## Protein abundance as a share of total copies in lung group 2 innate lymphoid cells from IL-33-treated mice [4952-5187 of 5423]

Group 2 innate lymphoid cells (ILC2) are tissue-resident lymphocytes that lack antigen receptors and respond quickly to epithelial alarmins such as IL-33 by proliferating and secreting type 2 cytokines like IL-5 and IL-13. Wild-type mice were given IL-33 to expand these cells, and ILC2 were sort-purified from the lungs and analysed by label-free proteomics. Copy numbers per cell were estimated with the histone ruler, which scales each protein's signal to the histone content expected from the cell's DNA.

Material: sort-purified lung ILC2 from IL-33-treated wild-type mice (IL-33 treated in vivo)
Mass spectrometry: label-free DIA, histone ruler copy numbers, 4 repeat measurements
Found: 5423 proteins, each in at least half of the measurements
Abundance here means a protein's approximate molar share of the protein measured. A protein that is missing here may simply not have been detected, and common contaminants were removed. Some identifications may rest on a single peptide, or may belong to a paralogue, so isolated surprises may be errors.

| Rank | Symbol | Protein | Share (ppm) |
| --- | --- | --- | --- |
| 4952 | Setd6 | N-lysine methyltransferase SETD6 | 0.38 |
| 4953 | Ktn1 | Kinectin | 0.38 |
| 4954 | Q5XFZ0 | UPF0711 protein C18orf21 homolog | 0.37 |
| 4955 | Lonp2 | Lon protease homolog 2, peroxisomal | 0.37 |
| 4956 | Tbc1d22a | TBC1 domain family member 22A | 0.37 |
| 4957 | Cdyl2 | Chromodomain Y-like protein 2 | 0.37 |
| 4958 | Pnkd | Probable thioesterase PNKD | 0.37 |
| 4959 | Ccdc88c | Protein Daple | 0.37 |
| 4960 | Bloc1s6 | Biogenesis of lysosome-related organelles complex 1 subunit 6 | 0.37 |
| 4961 | Gna11/Gna14 | Guanine nucleotide-binding protein subunit alpha-11 | 0.37 |
| 4962 | Tmem168 | Transmembrane protein 168 | 0.37 |
| 4963 | Sgf29 | SAGA-associated factor 29 | 0.36 |
| 4964 | Spata13 | Spermatogenesis-associated protein 13 | 0.36 |
| 4965 | Rsbn1 | Lysine-specific demethylase 9 | 0.36 |
| 4966 | Tgm2 | Protein-glutamine gamma-glutamyltransferase 2 | 0.36 |
| 4967 | Epc1 | Enhancer of polycomb homolog 1 | 0.36 |
| 4968 | Cend1 | Cell cycle exit and neuronal differentiation protein 1 | 0.36 |
| 4969 | Fcho2 | F-BAR domain only protein 2 | 0.36 |
| 4970 | Cnnm3 | Metal transporter CNNM3 | 0.36 |
| 4971 | Rnf123 | E3 ubiquitin-protein ligase RNF123 | 0.36 |
| 4972 | Trip10 | Cdc42-interacting protein 4 | 0.36 |
| 4973 | Syne2 | Nesprin-2 | 0.36 |
| 4974 | Rimoc1 | RAB7A-interacting MON1-CCZ1 complex subunit 1 | 0.36 |
| 4975 | Plek | Pleckstrin | 0.36 |
| 4976 | Thbs4 | Thrombospondin-4 | 0.36 |
| 4977 | Hspg2 | Basement membrane-specific heparan sulfate proteoglycan core protein | 0.36 |
| 4978 | Sphk2 | Sphingosine kinase 2 | 0.36 |
| 4979 | Arid3a | AT-rich interactive domain-containing protein 3A | 0.35 |
| 4980 | Tefm | Transcription elongation factor, mitochondrial | 0.35 |
| 4981 | Scpep1 | Retinoid-inducible serine carboxypeptidase | 0.35 |
| 4982 | Irs2 | Insulin receptor substrate 2 | 0.35 |
| 4983 | Deptor | DEP domain-containing mTOR-interacting protein | 0.35 |
| 4984 | Dlg2 | Disks large homolog 2 | 0.35 |
| 4985 | Tmco6 | Transmembrane and coiled-coil domain-containing protein 6 | 0.35 |
| 4986 | Dpp8 | Dipeptidyl peptidase 8 | 0.35 |
| 4987 | Minpp1 | Multiple inositol polyphosphate phosphatase 1 | 0.35 |
| 4988 | Mlycd | Malonyl-CoA decarboxylase, mitochondrial | 0.34 |
| 4989 | Trim32 | E3 ubiquitin-protein ligase TRIM32 | 0.34 |
| 4990 | Shcbp1 | SHC SH2 domain-binding protein 1 | 0.34 |
| 4991 | Ell | RNA polymerase II elongation factor ELL | 0.34 |
| 4992 | Kif3a | Kinesin-like protein KIF3A | 0.34 |
| 4993 | Igf2r | Cation-independent mannose-6-phosphate receptor | 0.34 |
| 4994 | Samd9l | Sterile alpha motif domain-containing protein 9-like | 0.34 |
| 4995 | Ncoa3 | Nuclear receptor coactivator 3 | 0.34 |
| 4996 | Secisbp2 | Selenocysteine insertion sequence-binding protein 2 | 0.34 |
| 4997 | Gba2 | Non-lysosomal glucosylceramidase | 0.34 |
| 4998 | Capn7 | Calpain-7 | 0.34 |
| 4999 | Arl15 | ADP-ribosylation factor-like protein 15 | 0.34 |
| 5000 | Pkn2 | Serine/threonine-protein kinase N2 | 0.34 |
| 5001 | Acsl1 | Long-chain-fatty-acid--CoA ligase 1 | 0.34 |
| 5002 | Prdm10 | PR domain zinc finger protein 10 | 0.34 |
| 5003 | Rad1 | Cell cycle checkpoint protein RAD1 | 0.33 |
| 5004 | Afg3l1 | Mitochondrial inner membrane m-AAA protease component AFG3L1 | 0.33 |
| 5005 | Ctu1 | Cytoplasmic tRNA 2-thiolation protein 1 | 0.33 |
| 5006 | Phf1 | PHD finger protein 1 | 0.33 |
| 5007 | Rictor | Rapamycin-insensitive companion of mTOR | 0.33 |
| 5008 | Hdac10 | Polyamine deacetylase HDAC10 | 0.33 |
| 5009 | Tgif1/Tgif2 | Homeobox protein TGIF1 | 0.33 |
| 5010 | Areg | Amphiregulin | 0.33 |
| 5011 | Odf2 | Outer dense fiber protein 2 | 0.33 |
| 5012 | Abt1 | Activator of basal transcription 1 | 0.32 |
| 5013 | Dgke | Diacylglycerol kinase epsilon | 0.32 |
| 5014 | Ino80 | Chromatin-remodeling ATPase INO80 | 0.32 |
| 5015 | Tmem50b | Transmembrane protein 50B | 0.32 |
| 5016 | Prmt9 | Protein arginine N-methyltransferase 9 | 0.32 |
| 5017 | Wrap53 | Telomerase Cajal body protein 1 | 0.32 |
| 5018 | Rrm2b | Ribonucleoside-diphosphate reductase subunit M2 B | 0.32 |
| 5019 | Aftph | Aftiphilin | 0.32 |
| 5020 | Adam19 | Disintegrin and metalloproteinase domain-containing protein 19 | 0.32 |
| 5021 | Chek2 | Serine/threonine-protein kinase Chk2 | 0.32 |
| 5022 | Gtpbp3 | 5-taurinomethyluridine-[tRNA] synthase subunit GTPB3, mitochondrial | 0.31 |
| 5023 | Rai1 | Retinoic acid-induced protein 1 | 0.31 |
| 5024 | Hdac6 | Protein deacetylase HDAC6 | 0.31 |
| 5025 | Man2a2 | Alpha-mannosidase 2x | 0.31 |
| 5026 | Plxdc2 | Plexin domain-containing protein 2 | 0.31 |
| 5027 | Wdr11 | WD repeat-containing protein 11 | 0.31 |
| 5028 | Nfatc3 | Nuclear factor of activated T-cells, cytoplasmic 3 | 0.31 |
| 5029 | Erc1 | ELKS/Rab6-interacting/CAST family member 1 | 0.31 |
| 5030 | Mllt6 | Myeloid/lymphoid or mixed-lineage leukemia | 0.3 |
| 5031 | Ap4e1 | AP-4 complex subunit epsilon-1 | 0.3 |
| 5032 | Ctbs | Di-N-acetylchitobiase | 0.3 |
| 5033 | Sec24a | Protein transport protein Sec24A | 0.3 |
| 5034 | Col4a5 | Collagen, type IV, alpha 5 | 0.3 |
| 5035 | Ubr1 | E3 ubiquitin-protein ligase UBR1 | 0.3 |
| 5036 | Foxo3 | Forkhead box protein O3 | 0.3 |
| 5037 | Rabepk | Rab9 effector protein with kelch motifs | 0.3 |
| 5038 | Tmem231 | Transmembrane protein 231 | 0.3 |
| 5039 | Adcy7 | Adenylate cyclase type 7 | 0.3 |
| 5040 | Tada2a | Transcriptional adapter 2-alpha | 0.3 |
| 5041 | Xdh | Xanthine dehydrogenase/oxidase | 0.3 |
| 5042 | Rpap2 | Putative RNA polymerase II subunit B1 CTD phosphatase Rpap2 | 0.3 |
| 5043 | Znf771 | Zinc finger protein 771 | 0.29 |
| 5044 | Abcb8 | Mitochondrial potassium channel ATP-binding subunit | 0.29 |
| 5045 | Lias | Lipoyl synthase, mitochondrial | 0.29 |
| 5046 | Sp4 | Transcription factor Sp4 | 0.29 |
| 5047 | Cass4 | Cas scaffolding protein family member 4 | 0.29 |
| 5048 | Shfl | Shiftless antiviral inhibitor of ribosomal frameshifting protein homolog | 0.29 |
| 5049 | Foxo1 | Forkhead box protein O1 | 0.29 |
| 5050 | Vps13c | Intermembrane lipid transfer protein VPS13C | 0.29 |
| 5051 | Ddah2 | Putative hydrolase DDAH2 | 0.28 |
| 5052 | Ganc | Neutral alpha-glucosidase C | 0.28 |
| 5053 | Golga7 | Golgin subfamily A member 7 | 0.28 |
| 5054 | Enpp4 | Bis(5'-adenosyl)-triphosphatase enpp4 | 0.28 |
| 5055 | Sntb2 | Beta-2-syntrophin | 0.28 |
| 5056 | Acbd5 | Acyl-CoA-binding domain-containing protein 5 | 0.28 |
| 5057 | Ahr | Aryl hydrocarbon receptor | 0.28 |
| 5058 | Birc2 | Baculoviral IAP repeat-containing protein 2 | 0.28 |
| 5059 | Dennd4a | DENN/MADD domain-containing 4A | 0.28 |
| 5060 | Trappc9 | Trafficking protein particle complex subunit 9 | 0.28 |
| 5061 | Erlec1 | Endoplasmic reticulum lectin 1 | 0.28 |
| 5062 | Nepro | Nucleolus and neural progenitor protein | 0.27 |
| 5063 | Kntc1 | Kinetochore-associated protein 1 | 0.27 |
| 5064 | Dffb | DNA fragmentation factor subunit beta | 0.27 |
| 5065 | Polr3b | DNA-directed RNA polymerase III subunit RPC2 | 0.27 |
| 5066 | Pros1 | Vitamin K-dependent protein S | 0.27 |
| 5067 | Cep63 | Centrosomal protein of 63 kDa | 0.27 |
| 5068 | Pphln1 | Periphilin-1 | 0.27 |
| 5069 | Pus7l | Pseudouridylate synthase PUS7L | 0.27 |
| 5070 | Utrn | Utrophin | 0.27 |
| 5071 | Svil | Supervillin | 0.27 |
| 5072 | Ldlrap1 | Low density lipoprotein receptor adapter protein 1 | 0.27 |
| 5073 | Cand2 | Cullin-associated NEDD8-dissociated protein 2 | 0.27 |
| 5074 | Dhx35 | DEAH (Asp-Glu-Ala-His) box polypeptide 35 | 0.27 |
| 5075 | Trmt10a | tRNA methyltransferase 10 homolog A | 0.27 |
| 5076 | Lama5 | Laminin subunit alpha-5 | 0.27 |
| 5077 | Slc9a9 | Sodium/hydrogen exchanger 9 | 0.27 |
| 5078 | Echdc1 | Ethylmalonyl-CoA decarboxylase | 0.26 |
| 5079 | Baz2a | Bromodomain adjacent to zinc finger domain protein 2A | 0.26 |
| 5080 | Fn1 | Fibronectin | 0.26 |
| 5081 | Rasa3 | Ras GTPase-activating protein 3 | 0.26 |
| 5082 | Smg6 | Telomerase-binding protein EST1A | 0.26 |
| 5083 | Slc27a6 | Long-chain fatty acid transport protein 6 | 0.26 |
| 5084 | Fbxo38 | F-box only protein 38 | 0.26 |
| 5085 | Msantd2 | Myb/SANT-like DNA-binding domain-containing protein 2 | 0.26 |
| 5086 | Phf10 | PHD finger protein 10 | 0.26 |
| 5087 | Jakmip1 | Janus kinase and microtubule-interacting protein 1 | 0.26 |
| 5088 | Taf1 | Transcription initiation factor TFIID subunit 1 | 0.26 |
| 5089 | Prkch | Protein kinase C eta type | 0.26 |
| 5090 | Wdr81 | WD repeat-containing protein 81 | 0.26 |
| 5091 | Senp6 | Sentrin-specific protease 6 | 0.25 |
| 5092 | Jtb | Protein JTB | 0.25 |
| 5093 | Q9CYI0 | Protein Njmu-R1 | 0.25 |
| 5094 | Naaa | N-acylethanolamine-hydrolyzing acid amidase | 0.25 |
| 5095 | Herpud1 | Homocysteine-responsive endoplasmic reticulum-resident ubiquitin-like domain member 1 protein | 0.25 |
| 5096 | Hacl1 | 2-hydroxyacyl-CoA lyase 1 | 0.25 |
| 5097 | Idnk | Probable gluconokinase | 0.25 |
| 5098 | Osbpl7 | Oxysterol-binding protein | 0.24 |
| 5099 | Fry | Protein furry homolog | 0.24 |
| 5100 | Neil1 | Endonuclease 8-like 1 | 0.24 |
| 5101 | Pxmp4 | Peroxisomal membrane protein 4 | 0.24 |
| 5102 | Calhm2 | Calcium homeostasis modulator protein 2 | 0.24 |
| 5103 | Kifap3 | Kinesin-associated protein 3 | 0.24 |
| 5104 | Lamb2 | Laminin subunit beta-2 | 0.24 |
| 5105 | Snx18 | Sorting nexin-18 | 0.24 |
| 5106 | Camkk2 | Calcium/calmodulin-dependent protein kinase kinase 2 | 0.24 |
| 5107 | Gxylt1 | Glucoside xylosyltransferase 1 | 0.24 |
| 5108 | Vps37c | Vacuolar protein sorting-associated protein 37C | 0.23 |
| 5109 | Mad2l1bp | MAD2L1-binding protein | 0.23 |
| 5110 | Tmem59 | Transmembrane protein 59 | 0.23 |
| 5111 | Rap2a | Ras-related protein Rap-2a | 0.23 |
| 5112 | Acp2 | Lysosomal acid phosphatase | 0.23 |
| 5113 | Pan3 | PAN2-PAN3 deadenylation complex subunit Pan3 | 0.23 |
| 5114 | Frmd8 | FERM domain-containing protein 8 | 0.23 |
| 5115 | Csnk1g1 | Casein kinase I isoform gamma-1 | 0.23 |
| 5116 | Ttn | Titin | 0.23 |
| 5117 | Cep192 | Centrosomal protein 192 | 0.22 |
| 5118 | Dpagt1 | UDP-N-acetylglucosamine--dolichyl-phosphate N-acetylglucosaminephosphotransferase | 0.22 |
| 5119 | Brd1 | Bromodomain-containing protein 1 | 0.22 |
| 5120 | Cd2ap | CD2-associated protein | 0.22 |
| 5121 | Plekha5 | Pleckstrin homology domain-containing, family A member 5 | 0.22 |
| 5122 | Tfb1m | Dimethyladenosine transferase 1, mitochondrial | 0.22 |
| 5123 | Terf1 | Telomeric repeat-binding factor 1 | 0.22 |
| 5124 | Ddx59 | Probable ATP-dependent RNA helicase DDX59 | 0.22 |
| 5125 | Pcm1 | Pericentriolar material 1 protein | 0.22 |
| 5126 | Tcf25 | Ribosome quality control complex subunit TCF25 | 0.22 |
| 5127 | Stau1 | Double-stranded RNA-binding protein Staufen homolog 1 | 0.22 |
| 5128 | Ibtk | Inhibitor of Bruton tyrosine kinase | 0.22 |
| 5129 | Pigm | GPI alpha-1,4-mannosyltransferase I, catalytic subunit | 0.22 |
| 5130 | Bap1 | Ubiquitin carboxyl-terminal hydrolase BAP1 | 0.22 |
| 5131 | Col4a2 | Collagen alpha-2(IV) chain | 0.22 |
| 5132 | Paqr4 | Progestin and adipoQ receptor family member 4 | 0.22 |
| 5133 | Tmem143 | Transmembrane protein 143 | 0.21 |
| 5134 | Ecd | Protein ecdysoneless homolog | 0.21 |
| 5135 | Spock2 | Testican-2 | 0.21 |
| 5136 | Polr3h | DNA-directed RNA polymerase III subunit RPC8 | 0.21 |
| 5137 | Telo2 | Telomere length regulation protein TEL2 homolog | 0.21 |
| 5138 | Vps50 | Syndetin | 0.21 |
| 5139 | Rrp36 | Ribosomal RNA processing protein 36 homolog | 0.21 |
| 5140 | Yipf5 | Protein YIPF5 | 0.21 |
| 5141 | Ehhadh | Peroxisomal bifunctional enzyme | 0.21 |
| 5142 | Ephx1 | Epoxide hydrolase 1 | 0.21 |
| 5143 | Abi3 | ABI gene family member 3 | 0.21 |
| 5144 | Cox11 | Cytochrome c oxidase assembly protein COX11, mitochondrial | 0.21 |
| 5145 | Kat5 | Histone acetyltransferase KAT5 | 0.2 |
| 5146 | Tasor | Protein TASOR | 0.2 |
| 5147 | Gramd1a | Protein Aster-A | 0.2 |
| 5148 | Pank4 | 4'-phosphopantetheine phosphatase | 0.2 |
| 5149 | Mnt | Max-binding protein MNT | 0.2 |
| 5150 | Lpgat1 | Acyl-CoA:lysophosphatidylglycerol acyltransferase 1 | 0.2 |
| 5151 | Stx16 | Syntaxin-16 | 0.2 |
| 5152 | Ddhd2 | Triacylglycerol hydrolase DDHD2 | 0.2 |
| 5153 | Atp6ap1 | V-type proton ATPase subunit S1 | 0.2 |
| 5154 | Ciz1 | CDKN1A-interacting zinc finger protein 1 | 0.2 |
| 5155 | Helz | Probable helicase with zinc finger domain | 0.2 |
| 5156 | Dolk | Dolichol kinase | 0.2 |
| 5157 | Katna1 | Katanin p60 ATPase-containing subunit A1 | 0.2 |
| 5158 | Odad1 | Outer dynein arm-docking complex subunit 1 | 0.2 |
| 5159 | Dph2 | 2-(3-amino-3-carboxypropyl)histidine synthase subunit 2 | 0.2 |
| 5160 | Haao | 3-hydroxyanthranilate 3,4-dioxygenase | 0.2 |
| 5161 | Znf865 | Zinc finger protein 865 | 0.19 |
| 5162 | Nsun6 | tRNA (cytosine(72)-C(5))-methyltransferase NSUN6 | 0.19 |
| 5163 | Dhx40 | Probable ATP-dependent RNA helicase DHX40 | 0.19 |
| 5164 | Ttf2 | Transcription termination factor 2 | 0.19 |
| 5165 | Trappc10 | Trafficking protein particle complex subunit 10 | 0.19 |
| 5166 | Vps13a | Intermembrane lipid transfer protein VPS13A | 0.19 |
| 5167 | Ep300 | Histone acetyltransferase p300 | 0.19 |
| 5168 | Nlrc3 | Protein NLRC3 | 0.19 |
| 5169 | Ttf1 | Transcription termination factor 1 | 0.19 |
| 5170 | Naf1 | H/ACA ribonucleoprotein complex non-core subunit NAF1 | 0.19 |
| 5171 | Thap12 | 52 kDa repressor of the inhibitor of the protein kinase | 0.18 |
| 5172 | Rnf214 | RING finger protein 214 | 0.18 |
| 5173 | Zwilch | Protein zwilch homolog | 0.18 |
| 5174 | Slc41a3 | Solute carrier family 41 member 3 | 0.18 |
| 5175 | Noa1 | Nitric oxide-associated protein 1 | 0.18 |
| 5176 | Mettl23 | Histone-arginine methyltransferase METTL23 | 0.18 |
| 5177 | Rad18 | E3 ubiquitin-protein ligase RAD18 | 0.18 |
| 5178 | Dmac2 | Distal membrane-arm assembly complex protein 2 | 0.18 |
| 5179 | Ralgapa1 | Ral GTPase-activating protein subunit alpha-1 | 0.18 |
| 5180 | Stk3 | Serine/threonine-protein kinase 3 | 0.18 |
| 5181 | Lrrc41 | Leucine-rich repeat-containing protein 41 | 0.18 |
| 5182 | Zfyve19 | Abscission/NoCut checkpoint regulator | 0.18 |
| 5183 | Ccndbp1 | Cyclin-D1-binding protein 1 | 0.18 |
| 5184 | Acad10 | Acyl-CoA dehydrogenase family member 10 | 0.18 |
| 5185 | Oxnad1 | Oxidoreductase NAD-binding domain-containing protein 1 | 0.18 |
| 5186 | Eef2k | Eukaryotic elongation factor 2 kinase | 0.18 |
| 5187 | Med7 | Mediator of RNA polymerase II transcription subunit 7 | 0.18 |